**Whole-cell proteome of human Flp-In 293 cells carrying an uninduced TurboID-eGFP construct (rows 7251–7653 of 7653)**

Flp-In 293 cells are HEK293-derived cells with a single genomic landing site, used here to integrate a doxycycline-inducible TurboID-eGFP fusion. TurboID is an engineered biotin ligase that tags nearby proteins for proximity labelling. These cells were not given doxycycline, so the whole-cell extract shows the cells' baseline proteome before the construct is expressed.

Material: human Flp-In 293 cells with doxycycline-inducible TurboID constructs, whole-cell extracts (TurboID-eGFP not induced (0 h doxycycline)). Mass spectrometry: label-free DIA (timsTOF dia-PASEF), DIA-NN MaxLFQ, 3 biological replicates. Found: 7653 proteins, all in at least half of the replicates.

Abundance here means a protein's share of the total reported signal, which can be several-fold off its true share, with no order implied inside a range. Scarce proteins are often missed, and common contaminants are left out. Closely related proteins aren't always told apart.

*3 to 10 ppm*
gene	protein_name
ABCB11	Bile salt export pump
ABCC10	ATP-binding cassette sub-family C member 10
ACAD10	Acyl-CoA dehydrogenase family member 10
ADAM22	Disintegrin and metalloproteinase domain-containing protein 22
ADCY3	Adenylate cyclase type 3
ADCY6	Adenylate cyclase type 6
ADGRL3	Adhesion G protein-coupled receptor L3
AGPAT4	1-acyl-sn-glycerol-3-phosphate acyltransferase delta
AJUBA	LIM domain-containing protein ajuba
ALG12	Dol-P-Man:Man(7)GlcNAc(2)-PP-Dol alpha-1,6-mannosyltransferase
ALKBH7	Alpha-ketoglutarate-dependent dioxygenase alkB homolog 7, mitochondrial
ANKS6	Ankyrin repeat and SAM domain-containing protein 6
AP1AR	AP-1 complex-associated regulatory protein
AP5S1	AP-5 complex subunit sigma-1
APBA2	Amyloid-beta A4 precursor protein-binding family A member 2
APOBEC3B	DNA dC->dU-editing enzyme APOBEC-3B
ARHGAP44	Rho GTPase-activating protein 44
ARL5A	ADP-ribosylation factor-like protein 5A
ARMCX2	Armadillo repeat-containing X-linked protein 2
ATF3	Cyclic AMP-dependent transcription factor ATF-3
ATF6	Cyclic AMP-dependent transcription factor ATF-6 alpha
ATP11A	Phospholipid-transporting ATPase IH
ATP2B2	Plasma membrane calcium-transporting ATPase 2
AUNIP	Aurora kinase A- and ninein-interacting protein
B3GNT2	N-acetyllactosaminide beta-1,3-N-acetylglucosaminyltransferase 2
BACE1	Beta-secretase 1
BRCA2	Breast cancer type 2 susceptibility protein
C16orf87	UPF0547 protein C16orf87
C2CD2L	Phospholipid transfer protein C2CD2L
CACNA2D2	Voltage-dependent calcium channel subunit alpha-2/delta-2
CACNB2	Voltage-dependent L-type calcium channel subunit beta-2
CASP8AP2	CASP8-associated protein 2
CASZ1	Zinc finger protein castor homolog 1
CCDC82	Coiled-coil domain-containing protein 82
CCND3	G1/S-specific cyclin-D3
CCNE1	G1/S-specific cyclin-E1
CCNF	Cyclin-F
CCNG1	Cyclin-G1
CCNQ	Cyclin-Q
CDC25B	M-phase inducer phosphatase 2
CDC42EP2	Cdc42 effector protein 2
CDKN1B	Cyclin-dependent kinase inhibitor 1B
CIB1	Calcium and integrin-binding protein 1
CLN8	Protein CLN8
CNNM1	Metal transporter CNNM1
CNTRL	Centriolin
COL18A1	Collagen alpha-1(XVIII) chain
COL2A1	Collagen alpha-1(II) chain
COL6A2	Collagen alpha-2(VI) chain
COX11	Cytochrome c oxidase assembly protein COX11, mitochondrial
COX20	Cytochrome c oxidase assembly protein COX20, mitochondrial
CPS1	Carbamoyl-phosphate synthase [ammonia], mitochondrial
CPT1A	Carnitine O-palmitoyltransferase 1, liver isoform
DCUN1D4	DCN1-like protein 4
DEF8	Differentially expressed in FDCP 8 homolog
DEPDC5	GATOR1 complex protein DEPDC5
DNAJC30	DnaJ homolog subfamily C member 30, mitochondrial
DSE	Dermatan-sulfate epimerase
DTWD1	tRNA-uridine aminocarboxypropyltransferase 1
DUSP19	Dual specificity protein phosphatase 19
DVL1	Segment polarity protein dishevelled homolog DVL-1
DYNLT2B	Dynein light chain Tctex-type protein 2B
EFR3A	Protein EFR3 homolog A
ENO3	Beta-enolase
ERCC8	DNA excision repair protein ERCC-8
ETV3	ETS translocation variant 3
ETV6	Transcription factor ETV6
F13A1	Coagulation factor XIII A chain
FAAH	Fatty-acid amide hydrolase 1
FADS1	Acyl-CoA (8-3)-desaturase
FAM171A1	Protein FAM171A1
FAM8A1	Protein FAM8A1
FANCM	Fanconi anemia group M protein
FBXO46	F-box only protein 46
FBXW4	F-box/WD repeat-containing protein 4
FCHSD2	F-BAR and double SH3 domains protein 2
FERMT1	Fermitin family homolog 1
FKBP1B	Peptidyl-prolyl cis-trans isomerase FKBP1B
FNDC3B	Fibronectin type III domain-containing protein 3B
FOXA1	Hepatocyte nuclear factor 3-alpha
GCH1	GTP cyclohydrolase 1
GDAP1	Ganglioside-induced differentiation-associated protein 1
GLT8D2	Glycosyltransferase 8 domain-containing protein 2
GNA12	Guanine nucleotide-binding protein subunit alpha-12
GNG2	Guanine nucleotide-binding protein G(I)/G(S)/G(O) subunit gamma-2
GNG7	Guanine nucleotide-binding protein G(I)/G(S)/G(O) subunit gamma-7
GPANK1	G patch domain and ankyrin repeat-containing protein 1
HMGCR	3-hydroxy-3-methylglutaryl-coenzyme A reductase
HOOK2	Protein Hook homolog 2
HYCC2	Hyccin 2
ICOSLG	ICOS ligand
IFT43	Intraflagellar transport protein 43 homolog
IL17RA	Interleukin-17 receptor A
IPP	Actin-binding protein IPP
IRS2	Insulin receptor substrate 2
JAG1	Protein jagged-1
KIAA0753	Protein moonraker
KLC3	Kinesin light chain 3
KLF16	Krueppel-like factor 16
KLHL18	Kelch-like protein 18
KLHL25	Kelch-like protein 25
LIMK1	LIM domain kinase 1
LIPT1	Lipoyl amidotransferase LIPT1, mitochondrial
LIPT2	Octanoyl-[acyl-carrier-protein]:protein N-octanoyltransferase LIPT2, mitochondrial
LPIN3	Phosphatidate phosphatase LPIN3
LRP12	Low-density lipoprotein receptor-related protein 12
LRP2	Low-density lipoprotein receptor-related protein 2
LRRC45	Leucine-rich repeat-containing protein 45
LRRC58	Leucine-rich repeat-containing protein 58
LRRC8D	Volume-regulated anion channel subunit LRRC8D
MAFG	Transcription factor MafG
MAP3K3	Mitogen-activated protein kinase kinase kinase 3
MARCHF6	E3 ubiquitin-protein ligase MARCHF6
MBD6	Methyl-CpG-binding domain protein 6
MBOAT2	Membrane-bound glycerophospholipid O-acyltransferase 2
MCUB	Calcium uniporter regulatory subunit MCUb, mitochondrial
MDK	Midkine
MIIP	Migration and invasion-inhibitory protein
MINDY2	Ubiquitin carboxyl-terminal hydrolase MINDY-2
MRC2	C-type mannose receptor 2
MTERF1	Transcription termination factor 1, mitochondrial
MTFP1	Mitochondrial fission process protein 1
MTSS2	Protein MTSS 2
NAB1	NGFI-A-binding protein 1
NAT9	Alpha/beta-tubulin-N-acetyltransferase 9
NAXD	ATP-dependent (S)-NAD(P)H-hydrate dehydratase
NBEAL2	Neurobeachin-like protein 2
NFIA	Nuclear factor 1 A-type
NMU	Neuromedin-U
NRBP2	Nuclear receptor-binding protein 2
NUDT18	8-oxo-dGDP phosphatase NUDT18
OCC1	Overexpressed in colon carcinoma 1 protein
ODC1	Ornithine decarboxylase
PACS2	Phosphofurin acidic cluster sorting protein 2
PARS2	Probable proline--tRNA ligase, mitochondrial
PCGF2	Polycomb group RING finger protein 2
PDE3B	cGMP-inhibited 3',5'-cyclic phosphodiesterase 3B
PDIK1L	Serine/threonine-protein kinase PDIK1L
PDK2	[Pyruvate dehydrogenase (acetyl-transferring)] kinase isozyme 2, mitochondrial
PECR	Peroxisomal trans-2-enoyl-CoA reductase
PHF19	PHD finger protein 19
PIEZO1	Piezo-type mechanosensitive ion channel component 1
PLEKHF2	Pleckstrin homology domain-containing family F member 2
PLPP6	Polyisoprenoid diphosphate/phosphate phosphohydrolase PLPP6
PMAIP1	Phorbol-12-myristate-13-acetate-induced protein 1
POLK	DNA polymerase kappa
PPP2R3A	Serine/threonine-protein phosphatase 2A regulatory subunit B'' subunit alpha
PPP2R3B	Serine/threonine-protein phosphatase 2A regulatory subunit B'' subunit beta
PPP4R4	Serine/threonine-protein phosphatase 4 regulatory subunit 4
PRIMPOL	DNA-directed primase/polymerase protein
PRR5	Proline-rich protein 5
PSEN1	Presenilin-1
PTPN18	Tyrosine-protein phosphatase non-receptor type 18
PTPN3	Tyrosine-protein phosphatase non-receptor type 3
PXMP2	Peroxisomal membrane protein 2
RAB39A	Ras-related protein Rab-39A
RAB3IL1	Guanine nucleotide exchange factor for Rab-3A
RAB5IF	GEL complex subunit OPTI
RASSF3	Ras association domain-containing protein 3
RBM4B	RNA-binding protein 4B
REEP6	Receptor expression-enhancing protein 6
RNF128	E3 ubiquitin-protein ligase RNF128
RTN4RL2	Reticulon-4 receptor-like 2
SAT2	Thialysine N-epsilon-acetyltransferase
SBNO2	Protein strawberry notch homolog 2
SEMA4C	Semaphorin-4C
SERINC3	Serine incorporator 3
SERPINE2	Glia-derived nexin
SFXN3	Sideroflexin-3
SGPP1	Sphingosine-1-phosphate phosphatase 1
SH3BP1	SH3 domain-binding protein 1
SH3BP5L	SH3 domain-binding protein 5-like
SHARPIN	Sharpin
SIAE	Sialate O-acetylesterase
SLC11A2	Natural resistance-associated macrophage protein 2
SLC12A7	Solute carrier family 12 member 7
SLC1A4	Neutral amino acid transporter A
SLC25A14	Brain mitochondrial carrier protein 1
SLC26A2	Sulfate transporter
SLC30A6	Zinc transporter 6
SLC30A9	Proton-coupled zinc antiporter SLC30A9, mitochondrial
SLC35B3	Adenosine 3'-phospho 5'-phosphosulfate transporter 2
SLX4IP	Protein SLX4IP
SMARCD3	SWI/SNF-related matrix-associated actin-dependent regulator of chromatin subfamily D member 3
SMPD1	Sphingomyelin phosphodiesterase
SNAP91	Clathrin coat assembly protein AP180
SNAPC5	snRNA-activating protein complex subunit 5
STARD10	START domain-containing protein 10
SUN1	SUN domain-containing protein 1
SUSD5	Sushi domain-containing protein 5
SWI5	DNA repair protein SWI5 homolog
SYNJ2	Synaptojanin-2
TAF13	Transcription initiation factor TFIID subunit 13
TCF4	Transcription factor 4
TMEM245	Transmembrane protein 245
TMUB2	Transmembrane and ubiquitin-like domain-containing protein 2
TNFSF9	Tumor necrosis factor ligand superfamily member 9
TNIP2	TNFAIP3-interacting protein 2
TPCN1	Two pore channel protein 1
TPPP3	Tubulin polymerization-promoting protein family member 3
TRMT2B	tRNA (uracil-5-)-methyltransferase homolog B
TTC9	Tetratricopeptide repeat protein 9A
UBXN2B	UBX domain-containing protein 2B
UMAD1	UBAP1-MVB12-associated (UMA)-domain containing protein 1
UNKL	Putative E3 ubiquitin-protein ligase UNKL
WDFY2	WD repeat and FYVE domain-containing protein 2
WFS1	Wolframin
WWP1	NEDD4-like E3 ubiquitin-protein ligase WWP1
XYLT2	Xylosyltransferase 2
ZC3H3	Zinc finger CCCH domain-containing protein 3
ZCCHC7	Zinc finger CCHC domain-containing protein 7
ZDHHC5	Palmitoyltransferase ZDHHC5
ZDHHC7	Palmitoyltransferase ZDHHC7
ZFHX3	Zinc finger homeobox protein 3
ZFP30	Zinc finger protein 30 homolog
ZNF384	Zinc finger protein 384
ZNF639	Zinc finger protein 639
ZNF711	Zinc finger protein 711

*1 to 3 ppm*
gene	protein_name
AASDH	Beta-alanine-activating enzyme
ABHD4	(Lyso)-N-acylphosphatidylethanolamine lipase
ACSS3	Acyl-CoA synthetase short-chain family member 3, mitochondrial
ADGRA3	Adhesion G protein-coupled receptor A3
ANKRD44	Serine/threonine-protein phosphatase 6 regulatory ankyrin repeat subunit B
APBA3	Amyloid-beta A4 precursor protein-binding family A member 3
ARHGAP27	Rho GTPase-activating protein 27
ARHGEF39	Rho guanine nucleotide exchange factor 39
ARHGEF40	Rho guanine nucleotide exchange factor 40
ARL4C	ADP-ribosylation factor-like protein 4C
ATF6B	Cyclic AMP-dependent transcription factor ATF-6 beta
ATP13A2	Polyamine-transporting ATPase 13A2
BCL9L	B-cell CLL/lymphoma 9-like protein
BIN1	Myc box-dependent-interacting protein 1
BNIP3	BCL2/adenovirus E1B 19 kDa protein-interacting protein 3
BTRC	F-box/WD repeat-containing protein 1A
C1orf43	Protein C1orf43
C6orf47	Uncharacterized protein C6orf47
CD44	CD44 antigen
CDC14A	Dual specificity protein phosphatase CDC14A
CELSR2	Cadherin EGF LAG seven-pass G-type receptor 2
CENPT	Centromere protein T
CEP112	Centrosomal protein of 112 kDa
CEP162	Centrosomal protein of 162 kDa
CEP164	Centrosomal protein of 164 kDa
CEP68	Centrosomal protein of 68 kDa
CEP70	Centrosomal protein of 70 kDa
CHCHD7	Coiled-coil-helix-coiled-coil-helix domain-containing protein 7
CLCN6	H(+)/Cl(-) exchange transporter 6
CLMN	Calmin
CNRIP1	CB1 cannabinoid receptor-interacting protein 1
COA1	Cytochrome c oxidase assembly factor 1 homolog
COBL	Protein cordon-bleu
CPEB2	Cytoplasmic polyadenylation element-binding protein 2
CRYL1	Lambda-crystallin homolog
DCBLD2	Discoidin, CUB and LCCL domain-containing protein 2
DCLRE1A	DNA cross-link repair 1A protein
DENND5A	DENN domain-containing protein 5A
DGKQ	Diacylglycerol kinase theta
DHRSX	Polyprenol dehydrogenase
DMAC1	Distal membrane-arm assembly complex protein 1
DYRK2	Dual specificity tyrosine-phosphorylation-regulated kinase 2
ERG28	Ergosterol biosynthetic protein 28 homolog
EXOG	Nuclease EXOG, mitochondrial
FAAP100	Fanconi anemia core complex-associated protein 100
FAM219A	Protein FAM219A
FAM219B	Protein FAM219B
FAM89A	Protein FAM89A
FANCE	Fanconi anemia group E protein
FANCG	Fanconi anemia group G protein
FAS	Tumor necrosis factor receptor superfamily member 6
FGFR4	Fibroblast growth factor receptor 4
FOXJ2	Forkhead box protein J2
FRRS1	Ferric-chelate reductase 1
GNG4	Guanine nucleotide-binding protein G(I)/G(S)/G(O) subunit gamma-4
GOLT1B	Vesicle transport protein GOT1B
GPRC5B	G-protein coupled receptor family C group 5 member B
GPRC5C	G-protein coupled receptor family C group 5 member C
HOMER3	Homer protein homolog 3
HOXA11	Homeobox protein Hox-A11
HROB	Homologous recombination OB-fold protein
HSPBAP1	HSPB1-associated protein 1
IL13RA1	Interleukin-13 receptor subunit alpha-1
INO80B	INO80 complex subunit B
KAT6B	Histone acetyltransferase KAT6B
KCTD7	BTB/POZ domain-containing protein KCTD7
KIAA1549	UPF0606 protein KIAA1549
KLHL41	Kelch-like protein 41
KMT5C	Histone-lysine N-methyltransferase KMT5C
LETMD1	LETM1 domain-containing protein 1
LMO4	LIM domain transcription factor LMO4
LPCAT4	Lysophospholipid acyltransferase LPCAT4
LRFN1	Leucine-rich repeat and fibronectin type III domain-containing protein 1
LRP5	Low-density lipoprotein receptor-related protein 5
MAPK7	Mitogen-activated protein kinase 7
MAPK8IP3	C-Jun-amino-terminal kinase-interacting protein 3
MBNL3	Muscleblind-like protein 3
MCF2L	Guanine nucleotide exchange factor DBS
METAP1D	Methionine aminopeptidase 1D, mitochondrial
MEX3C	RNA-binding E3 ubiquitin-protein ligase MEX3C
MFSD10	Major facilitator superfamily domain-containing protein 10
MIER2	Mesoderm induction early response protein 2
MIGA1	Mitoguardin 1
MMAA	Methylmalonic aciduria type A protein, mitochondrial
MOB3B	MOB kinase activator 3B
MOCS1	Molybdenum cofactor biosynthesis protein 1
MPV17	Mitochondrial inner membrane protein Mpv17
MSMO1	Methylsterol monooxygenase 1
MT-ND1	NADH-ubiquinone oxidoreductase chain 1
NBEAL1	Neurobeachin-like protein 1
NDST1	Bifunctional heparan sulfate N-deacetylase/N-sulfotransferase 1
NDUFAF6	NADH dehydrogenase (ubiquinone) complex I, assembly factor 6
NFKBIB	NF-kappa-B inhibitor beta
NRM	Nurim
NRXN3	Neurexin-3
NSUN3	tRNA (cytosine(34)-C(5))-methyltransferase, mitochondrial
OCIAD2	OCIA domain-containing protein 2
OLFM2	Noelin-2
OPHN1	Oligophrenin-1
OXLD1	Oxidoreductase-like domain-containing protein 1
PACC1	Proton-activated chloride channel
PARP16	Protein mono-ADP-ribosyltransferase PARP16
PCDH19	Protocadherin-19
PCNX3	Pecanex-like protein 3
PDP2	[Pyruvate dehydrogenase [acetyl-transferring]]-phosphatase 2, mitochondrial
PJA1	E3 ubiquitin-protein ligase Praja-1
PLXND1	Plexin-D1
POM121	Nuclear envelope pore membrane protein POM 121
POMT1	Protein O-mannosyl-transferase 1
POU3F2	POU domain, class 3, transcription factor 2
PPP1R14A	Protein phosphatase 1 regulatory subunit 14A
PPP1R37	Protein phosphatase 1 regulatory subunit 37
PTRH1	Peptidyl-tRNA hydrolase
PUS10	tRNA pseudouridine synthase Pus10
PWWP3A	PWWP domain-containing DNA repair factor 3A
RAD51B	DNA repair protein RAD51 homolog 2
RESF1	Retroelement silencing factor 1
RGPD5	RANBP2-like and GRIP domain-containing protein 5/6
RHBDD2	Rhomboid domain-containing protein 2
RHPN2	Rhophilin-2
RNF170	E3 ubiquitin-protein ligase RNF170
RTEL1	Regulator of telomere elongation helicase 1
RTKN2	Rhotekin-2
RUSF1	RUS family member 1
SCMH1	Polycomb protein SCMH1
SELENOM	Selenoprotein M
SELENOT	Thioredoxin reductase-like selenoprotein T
SEMA3C	Semaphorin-3C
SEMA6D	Semaphorin-6D
SIDT2	SID1 transmembrane family member 2
SIRPA	Tyrosine-protein phosphatase non-receptor type substrate 1
SLC17A5	Sialin
SLC25A21	Mitochondrial 2-oxodicarboxylate carrier
SLC25A29	Mitochondrial basic amino acids transporter
SLC25A32	Solute carrier family 25 member 32
SLC37A4	Glucose-6-phosphate exchanger SLC37A4
SLC38A10	Solute carrier family 38 member 10
SLC38A9	Neutral amino acid transporter 9
SMURF2	E3 ubiquitin-protein ligase SMURF2
SNX13	Sorting nexin-13
SNX14	Sorting nexin-14
SOX13	Transcription factor SOX-13
SPG7	Mitochondrial inner membrane m-AAA protease component paraplegin
SPIN4	Spindlin-4
ST3GAL4	CMP-N-acetylneuraminate-beta-galactosamide-alpha-2,3-sialyltransferase 4
STBD1	Starch-binding domain-containing protein 1
STX2	Syntaxin-2
TBCK	TBC domain-containing protein kinase-like protein
TC2N	Tandem C2 domains nuclear protein
TFCP2L1	Transcription factor CP2-like protein 1
TGFB2	Transforming growth factor beta-2 proprotein
TMEM242	Transmembrane protein 242
TNFRSF11A	Tumor necrosis factor receptor superfamily member 11A
TNFRSF1A	Tumor necrosis factor receptor superfamily member 1A
TPST1	Protein-tyrosine sulfotransferase 1
TRAM1	Translocating chain-associated membrane protein 1
TRIM35	E3 ubiquitin-protein ligase TRIM35
TRIM71	E3 ubiquitin-protein ligase TRIM71
TRPM4	Transient receptor potential cation channel subfamily M member 4
UBN1	Ubinuclein-1
UBTD1	Ubiquitin domain-containing protein 1
UBXN2A	UBX domain-containing protein 2A
UQCC5	Ubiquinol-cytochrome c reductase complex assembly factor 5
USP6NL	USP6 N-terminal-like protein
VCPKMT	Protein N-lysine methyltransferase METTL21D
VEZF1	Vascular endothelial zinc finger 1
WIPF3	WAS/WASL-interacting protein family member 3
ZBTB21	Zinc finger and BTB domain-containing protein 21
ZC3H12C	Probable ribonuclease ZC3H12C
ZFAND2B	AN1-type zinc finger protein 2B
ZNF121	Zinc finger protein 121
ZNF219	Zinc finger protein 219
ZNF227	Zinc finger protein 227
ZNF460	Zinc finger protein 460
ZNF608	Zinc finger protein 608
ZRANB1	Ubiquitin thioesterase ZRANB1

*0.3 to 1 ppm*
gene	protein_name
CAV1	Caveolin-1
CNST	Consortin
DNAJC25	DnaJ homolog subfamily C member 25
GUCY1A1	Guanylate cyclase soluble subunit alpha-1
HTD2	Hydroxyacyl-thioester dehydratase type 2, mitochondrial
KLF5	Krueppel-like factor 5
POLQ	DNA polymerase theta
RNF166	E3 ubiquitin-protein ligase RNF166
SYDE2	Rho GTPase-activating protein SYDE2